## Epidermal growth factor receptor kinase substrate 8 (Eps8), Rattus norvegicus [F1M3L7]

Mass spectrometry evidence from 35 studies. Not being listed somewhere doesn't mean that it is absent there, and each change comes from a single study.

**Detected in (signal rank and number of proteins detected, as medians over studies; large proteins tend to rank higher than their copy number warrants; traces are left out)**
• spinal cord  no. 1200 of 6200 (3 studies, 1100 to 2500)
• lateral septum  no. 1000 of 3800 (1 study)
• urine  no. 830 of 1900 (1 study)
• kidney  no. 1500 of 5100 (5 studies, 1400 to 2300)
• INS-1 832/13 cells  no. 1300 of 3200 (1 study)
• medial prefrontal cortex  no. 1800 of 4500 (1 study)
• brain  no. 2100 of 5700 (2 studies, 1700 to 2500)
• kidney tubules  no. 2400 of 5900 (1 study)
• nucleus accumbens  no. 2500 of 5900 (2 studies, 1800 to 3200)
• heart primordium  no. 2800 of 7200 (1 study)
• INS-1E cells  no. 3400 of 10000 (1 study)
• hippocampus  no. 2800 of 6800 (4 studies, 2400 to 3700)
• right atrium  no. 2700 of 5700 (1 study)
• left atrium  no. 2700 of 5600 (1 study)
• skeletal muscle  no. 2300 of 3400 (1 study)
• neurointermediate lobe of pituitary  no. 3400 of 7400 (2 studies, 2900 to 3800)
• Sertoli cells  no. 2600 of 4400 (1 study)
• testis  no. 2600 of 4200 (2 studies, 2000 to 3300)
• frontal cortex  no. 3400 of 6700 (1 study)
• glomerulus  no. 3300 of 6200 (1 study)
• medial amygdala  no. 3000 of 4500 (1 study)
• lung  no. 3200 of 5100 (3 studies, 1900 to 3300)
• heart  no. 3800 of 6700 (1 study)
• cerebellum molecular layer  no. 3400 of 5100 (1 study)
• cardiomyocytes  no. 3600 of 5500 (1 study)
• primitive heart tube  no. 4700 of 7100 (1 study)

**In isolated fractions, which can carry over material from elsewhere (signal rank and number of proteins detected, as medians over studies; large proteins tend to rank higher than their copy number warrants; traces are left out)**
• INS-1E cells, nucleus  no. 2400 of 9300 (1 study)
• INS-1E cells, membranes  no. 2600 of 9300 (1 study)

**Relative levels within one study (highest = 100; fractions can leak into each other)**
• left atrium 100, right atrium 97, right ventricle 36, left ventricle 21
• skeletal muscle 100, kidney 71, testis 29, lung 27
• fractions of INS-1E cells: nucleus 100, membranes 72, whole 57, cytoplasm 31

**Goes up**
• Tbx18 transduction vs GFP transduction [neonatal rat ventricular myocytes in culture]: 1.8× (n=5)
• iE-DAP with CDX vs iE-DAP alone [rat alveolar macrophage NR8383 cells]: 1.7× (n=4)

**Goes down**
• angiotumoroid (tumor cells plus microvascular fragments) vs tumor cell spheroid [angiotumoroids of primary rat breast tumor cells co-cultured with adipose-derived microvascular fragments in low-attachment culture vs spheroids of primary rat breast tumor cells grown in low-attachment culture]: 2.6× (n=4)
• thapsigargin 200 nM (24 h) vs untreated [rat INS-1E insulinoma cells]: 1.3× (n=2)

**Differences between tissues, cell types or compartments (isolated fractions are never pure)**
• cytoplasm vs total lysate [Rattus norvegicus INS-1E cells]: 2.3× lower (n=3)
• nucleus vs total lysate [Rattus norvegicus INS-1E cells]: 1.6× higher (n=3)
• kidney vs lung [Rattus norvegicus]: 2.6× higher (n=8, technical repeats)
• left atrium vs left ventricle [heart tissue of rats]: 4.6× higher (n=3)
• lung vs kidney [Rattus norvegicus]: 2.7× lower (n=4)
• right atrium vs right ventricle [heart tissue of rats]: 2.7× higher (n=3)
• leg muscle vs kidney [Rattus norvegicus]: 1.5× higher (n=4)
• testis vs kidney [Rattus norvegicus]: 2.4× lower (n=4)

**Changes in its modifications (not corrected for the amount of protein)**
• S662 phosphorylation (F1M3L7): hyperosmotic stress vs untreated [differentiated rat L6 myotubes]: 3× higher (n=3)
• S811 phosphorylation (F1M3L7): hyperosmotic stress vs untreated [differentiated rat L6 myotubes]: 2.2× higher (n=3)
• S815 phosphorylation (F1M3L7): hyperosmotic stress vs untreated [differentiated rat L6 myotubes]: 2.3× higher (n=3)